Title: RAB8A, member RAS oncogene family (RAB8A) in Chlorocebus sabaeus [A0A0D9R0F4]

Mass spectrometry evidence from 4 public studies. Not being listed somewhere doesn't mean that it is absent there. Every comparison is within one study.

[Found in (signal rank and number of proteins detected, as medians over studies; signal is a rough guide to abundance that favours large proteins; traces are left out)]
Vero E6 cells (Chlorocebus sabaeus with Severe acute respiratory syndrome coronavirus 2): rank 1100 of 4400 (3 studies, 1100 to 1300)
COS-7 cells: rank 1500 of 7900 (1 study)
Vero E6 cells: rank 1600 of 5100 (2 studies, 1100 to 2000)